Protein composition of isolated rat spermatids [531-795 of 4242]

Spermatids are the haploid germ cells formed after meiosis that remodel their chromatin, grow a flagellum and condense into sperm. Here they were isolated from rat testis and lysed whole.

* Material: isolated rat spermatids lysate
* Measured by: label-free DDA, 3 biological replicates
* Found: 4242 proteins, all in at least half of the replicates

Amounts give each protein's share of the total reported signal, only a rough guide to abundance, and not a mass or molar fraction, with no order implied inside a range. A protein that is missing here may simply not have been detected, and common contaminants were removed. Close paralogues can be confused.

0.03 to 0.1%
* Adk, Adenosine kinase
* Aimp1, Aminoacyl tRNA synthetase complex-interacting multifunctional protein 1
* Akap12, A-kinase anchor protein 12
* Aldoa, Fructose-bisphosphate aldolase A
* Ap2m1, AP-2 complex subunit mu
* Apeh, Acylamino-acid-releasing enzyme
* Armc12, Armadillo repeat-containing 12
* Armc3, Armadillo repeat-containing 3
* Atp6v1b2, V-type proton ATPase subunit B, brain isoform
* Capn11, Calpain 11
* Ccdc136, Coiled-coil domain-containing 136
* Cisd1, CDGSH iron-sulfur domain-containing protein 1
* Cops7a, COP9 signalosome subunit 7A
* Dbi, Acyl-CoA-binding protein
* Dhps, Deoxyhypusine synthase
* Dlst, Dihydrolipoamide S-succinyltransferase (E2 component of 2-oxo-glutarate complex), isoform CRA_a
* Dnaja2, DnaJ (Hsp40) homolog, subfamily A, member 2
* Dnajc13, DnaJ heat shock protein family (Hsp40) member C13
* Dpcd, Protein DPCD
* Eloc, Elongin-C
* Erp44
* Fam136a, Protein FAM136A
* Fkbpl, FK506-binding protein-like
* Gkap1, G kinase-anchoring protein 1
* Hprt1, Hypoxanthine-guanine phosphoribosyltransferase
* Ift81, Intraflagellar transport protein 81 homolog
* Ift88, Intraflagellar transport 88
* Kifap3, Kinesin-associated protein 3
* LOC100363782, RAB1B, member RAS oncogene family-like
* Lonp1, Lon protease homolog, mitochondrial
* Myh10, Myosin, heavy polypeptide 10, non-muscle, isoform CRA_b
* Ndufa7, NADH:ubiquinone oxidoreductase subunit A7
* Nme2, Nucleoside diphosphate kinase B
* Nnt, Nicotinamide nucleotide transhydrogenase
* Pbk, PDZ binding kinase
* Pctp, Phosphatidylcholine transfer protein
* Pgrmc2, Membrane-associated progesterone receptor component 2
* Ppib, Peptidyl-prolyl cis-trans isomerase B
* Q3KR64, Uncharacterized protein CXorf49 homolog
* RGD1565655, RGD1565655 protein
* Rpl35al5, Large ribosomal subunit protein eL33
* Rpl5, Large ribosomal subunit protein uL18
* Rps3, Small ribosomal subunit protein uS3
* RSA-14-44, RSA-14-44 protein
* Ruvbl1, RuvB-like 1
* Sccpdh, Saccharopine dehydrogenase-like oxidoreductase
* Sdr39u1, Short chain dehydrogenase/reductase family 39U, member 1
* Sfpq, Splicing factor proline/glutamine rich (Polypyrimidine tract binding protein associated)
* Slc3a2, 4F2 cell-surface antigen heavy chain
* Ssh2, Slingshot homolog 2 (Drosophila) (Predicted)
* Ssna1, SS nuclear autoantigen 1
* Syce1l, Synaptonemal complex central element protein 1-like
* Sypl1, Synaptophysin-like 1
* Taldo1, Transaldolase
* Tm9sf2, Transmembrane 9 superfamily member 2
* Tmed10, Transmembrane emp24 domain-containing protein 10
* Ugp2, UDP-glucose pyrophosphorylase 2
* Usp8, Ubiquitin specific protease 8 (Predicted)
* Vat1, Synaptic vesicle membrane protein VAT-1 homolog
* Wnk1, Serine/threonine-protein kinase WNK1
* Yars, Tyrosine--tRNA ligase

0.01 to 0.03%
* A0A0G2K2F6, Uncharacterized protein
* Abca5, Cholesterol transporter ABCA5
* Abcf3, ATP-binding cassette sub-family F member 3
* Acad9, Complex I assembly factor ACAD9, mitochondrial
* Acrbp, Acrosin-binding protein
* Adam32, ADAM metallopeptidase domain 32
* Afg3l2, AFG3-like matrix AAA peptidase subunit 2
* Aimp2, Aminoacyl tRNA synthase complex-interacting multifunctional protein 2
* Ak7, Adenylate kinase 7
* Akap13, A-kinase anchor protein 13
* Akr7a2, Aflatoxin B1 aldehyde reductase member 2
* Aldh1a2, Retinal dehydrogenase 2
* Anxa6, Annexin
* Ap3b1, AP-3 complex subunit beta
* Arl3, ADP-ribosylation factor-like protein 3
* Arl8b, ADP-ribosylation factor-like protein 8B
* Atp1a1, Sodium/potassium-transporting ATPase subunit alpha-1
* Atp5me, ATP synthase F(0) complex subunit e, mitochondrial
* Atxn10, Ataxin-10
* Bin2, Bridging integrator 2
* Bsg, Basigin
* Btf3, Transcription factor BTF3
* Cab39, Calcium-binding protein 39
* Cab39l, Calcium binding protein 39-like
* Cabyr, Calcium-binding tyrosine phosphorylation-regulated
* Calm1, Calmodulin-1
* Cap2, Adenylyl cyclase-associated protein 2
* Carmil1, Uncharacterized protein
* Ccar1, Cell division cycle and apoptosis regulator 1
* Ccdc13, Coiled-coil domain-containing 13
* Ccdc30, Coiled-coil domain-containing 30
* Ccdc50, Coiled-coil domain-containing protein 50
* Ccin, Calicin
* Cdc34, Cell division cycle 34
* Cep131, 5-azacytidine induced gene 1 (Predicted), isoform CRA_a
* Chchd6, MICOS complex subunit Mic25
* Cog4, Component of oligomeric golgi complex 4
* Col22a1, Collagen type XXII alpha 1 chain
* Cops8, COP9 signalosome complex subunit 8
* COX1, Cytochrome c oxidase subunit 1
* Cox6b2, Cytochrome c oxidase subunit 6B2
* Crabp1, Cellular retinoic acid-binding protein 1
* Crisp2, Cysteine-rich secretory protein 2
* Csnk1a1, Casein kinase 1, alpha 1, isoform CRA_d
* Cul1, Cul1 protein
* Cul4a, Cullin 4A
* Cyct, Cytochrome c, testis-specific
* Dctn3, Dynactin subunit 3
* Ddt, D-dopachrome tautomerase
* Dhx9, DEAH (Asp-Glu-Ala-His) box polypeptide 9 (Predicted)
* Dnah17, Dynein, axonemal, heavy chain 17
* Dnajb1, DnaJ (Hsp40) homolog, subfamily B, member 1 (Predicted), isoform CRA_b
* Dnajc11, DnaJ (Hsp40) homolog, subfamily C, member 11
* Dpp3, Dipeptidyl peptidase 3
* Dynlrb2, Dynein light chain roadblock
* Eif2b4, Translation initiation factor eIF2B subunit delta
* Eif2s1, Eukaryotic translation initiation factor 2 subunit 1
* Eif3h, Eukaryotic translation initiation factor 3 subunit H
* Eif4a1, Eukaryotic translation initiation factor 4A1
* Eif6, Eukaryotic translation initiation factor 6
* Erlin1, ER lipid raft associated 1
* Faf2, FAS-associated factor 2
* Fahd2, Fumarylacetoacetate hydrolase domain-containing protein 2
* Fam107b, Protein FAM107B
* Fam49b, Fam49b protein
* Fam91a1, Fam91a1 protein
* Fdps, Farnesyl pyrophosphate synthase
* Fh, Fumarate hydratase, mitochondrial
* Flnb, Filamin B
* Fth1, Ferritin
* Fyttd1, UAP56-interacting factor
* Ggn, Gametogenetin
* Ghitm, Growth hormone-inducible transmembrane protein
* Glod4, Glyoxalase domain-containing protein 4
* Gm2a, GM2 ganglioside activator
* Golga1, Golgi autoantigen, golgin subfamily a, 1 (Predicted)
* Gorasp2, Golgi reassembly stacking protein 2
* Got1, Aspartate aminotransferase, cytoplasmic
* Got2, Aspartate aminotransferase, mitochondrial
* Gpat2, Glycerol-3-phosphate acyltransferase 2, mitochondrial
* Grpel1, GrpE protein homolog
* Gsk3a, Glycogen synthase kinase-3 alpha
* Gsta2, Glutathione S-transferase alpha 2
* Gsta4, Glutathione S-transferase alpha 4
* Gstm3, Glutathione S-transferase
* Hacl1, 2-hydroxyacyl-CoA lyase 1
* Hars, Dead end homolog 1 (Zebrafish)
* Herc4, Probable E3 ubiquitin-protein ligase HERC4
* Hnrnpu, Heterogeneous nuclear ribonucleoprotein U
* Iars2, Isoleucyl-tRNA synthetase 2, mitochondrial
* Idh3B, Isocitrate dehydrogenase [NAD] subunit beta, mitochondrial
* Kctd19, Potassium channel tetramerization domain-containing 19
* Kif4a, Kinesin family member 4A
* Kif5b, Kinesin-1 heavy chain
* Kpna2, Importin subunit alpha
* Lamp2, Lysosome-associated membrane glycoprotein 2
* Lnpep, Aminopeptidase
* LOC100361143, Ribosomal protein L30-like
* LOC100910068, Lymphocyte antigen 6K-like
* LOC100912618, Ubiquitin-conjugating enzyme E2 variant 1-like
* Lta4h, Leukotriene A-4 hydrolase
* Lypd4, Ly6/Plaur domain-containing 4
* Mapre1, Microtubule-associated protein RP/EB family member 1
* Mdc1, Mediator of DNA damage checkpoint protein 1
* Mdh1, Malate dehydrogenase, cytoplasmic
* MGC95210, Hypothetical LOC287798
* Mthfd1, C-1-tetrahydrofolate synthase, cytoplasmic
* Mtx1, Metaxin 1
* Myef2, Myelin expression factor 2
* Myh9, Myosin, heavy polypeptide 9, non-muscle
* Naca, Nascent polypeptide-associated complex alpha subunit
* Nap1l4, Nucleosome assembly protein 1-like 4
* Ndufab1, Acyl carrier protein
* Ndufs2, NADH dehydrogenase [ubiquinone] iron-sulfur protein 2, mitochondrial
* Ndufs7, NADH dehydrogenase (Ubiquinone) Fe-S protein 7
* Nmes1, Normal mucosa of esophagus-specific gene 1 protein
* Npm1, Nucleophosmin
* Nt5c2, Cytosolic purine 5'-nucleotidase
* Nup93, Nuclear pore complex protein Nup93
* Nutf2, Nuclear transport factor 2
* Ogdh, 2-oxoglutarate dehydrogenase complex component E1
* Ola1, Obg-like ATPase 1
* Oxr1, Oxidation resistance protein 1
* Pdcd4, Programmed cell death 4
* Pdcl2, Phosducin-like 2
* Pdxdc1, Pdxdc1 protein
* Pgm1, Pgm1 protein
* Phb, Prohibitin
* Phgdh, D-3-phosphoglycerate dehydrogenase
* Pitpna, Phosphatidylinositol transfer protein alpha isoform
* Piwil2, Piwi like homolog 2 (Drosophila) (Predicted)
* Plaa, Phospholipase A-2-activating protein
* Pmpca, Mitochondrial-processing peptidase subunit alpha
* Pmpcb, Mitochondrial-processing peptidase subunit beta
* Pnkp, Polynucleotide kinase 3'-phosphatase
* Pnp, Purine nucleoside phosphorylase
* Ppm1g, Protein phosphatase 1G
* Ppp3cc, Serine/threonine-protein phosphatase
* Prdx2, Peroxiredoxin-2
* Prdx6, Peroxiredoxin-6
* Prpf8, Pre-mRNA processing factor 8, isoform CRA_a
* Psat1, Phosphoserine aminotransferase
* Psip1, PC4 and SFRS1 interacting protein 1
* Psma8, Proteasome subunit alpha type
* Psme4, Proteasome activator subunit 4
* Ptges3, Ptges3 protein
* Ptgr2, Prostaglandin reductase 2
* Qdpr, Dihydropteridine reductase
* Rab18, Ras-related protein Rab-18
* Rab35, Ras-related protein Rab-35
* Rab3gap2, Rab3 GTPase-activating protein non-catalytic subunit
* Rab6a, Ras-related protein Rab-6A
* Rab7a, Ras-related protein Rab-7a
* Rad23b, UV excision repair protein RAD23 homolog B
* Rai14, Ankycorbin
* RGD1310209, Endosome-lysosome associated apoptosis and autophagy regulator 1
* RGD1561590, RCG23529, isoform CRA_a
* Rif1, Replication timing regulatory factor 1
* Rpl34, 60S ribosomal protein L34
* Rpl35, Large ribosomal subunit protein uL29
* Rps24, 40S ribosomal protein S24
* Rps5, 40S ribosomal protein S5
* Rtn1, Reticulon
* Scamp1, Secretory carrier-associated membrane protein
* Serpinb6, Serine (Or cysteine) peptidase inhibitor, clade B, member 6a
* Sf3b3, Splicing factor 3b, subunit 3
* Sh3kbp1, SH3 domain-containing kinase-binding protein 1
* Slc27a1, Long-chain fatty acid transport protein 1
* Smc3, Structural maintenance of chromosomes protein
* Smg9, Nonsense-mediated mRNA decay factor SMG9
* Snrpd1, Small nuclear ribonucleoprotein D1
* Snx2, Sorting nexin 2
* Spaca1, Similar to RIKEN cDNA 4930540L03 (Predicted)
* Spata5, Spermatogenesis-associated 5
* Spryd4, SPRY domain-containing protein 4
* Strap, Serine-threonine kinase receptor-associated protein
* Sugp2, SURP and G patch domain-containing 2
* Syngr4, Synaptogyrin
* Tars, Threonine--tRNA ligase, cytoplasmic
* Tbc1d21, TBC1 domain family, member 21
* Tekt2, Tektin-2
* Timm44, Mitochondrial import inner membrane translocase subunit TIM44
* Tmed7, Transmembrane emp24 domain-containing protein 7
* Tmf1, RCG56136, isoform CRA_a
* Tmx1, Thioredoxin domain containing 1
* Trafd1, FLN29 gene product, isoform CRA_b
* Trip12, E3 ubiquitin-protein ligase TRIP12
* Ttc12, Tetratricopeptide repeat domain 12
* Ttc21b, Tetratricopeptide repeat domain 21B
* Tubb3, Tubulin beta-3 chain
* Tubb6, Tubulin beta chain
* Txndc2, Thioredoxin domain-containing protein 2
* Txnrd1, Thioredoxin reductase 1, cytoplasmic
* Uba1, Ubiquitin-like modifier-activating enzyme 1
* Uba6, Similar to RIKEN cDNA 5730469D23 (Predicted)
* Ube2d3, Ubiquitin-conjugating enzyme E2 D3
* Ube2k, Huntingtin interacting protein 2 (Predicted), isoform CRA_a
* Ube2o, Ubiquitin-conjugating enzyme E2O
* Ube4a, Ubiquitin conjugation factor E4 A
* Ubxn4, UBX domain-containing protein 4
* Uso1, General vesicular transport factor p115
* Usp9x, Ubiquitin-specific peptidase 9, X-linked
* Zadh2, Zinc-binding alcohol dehydrogenase, domain-containing 2
* Zfp318, Zinc finger protein 318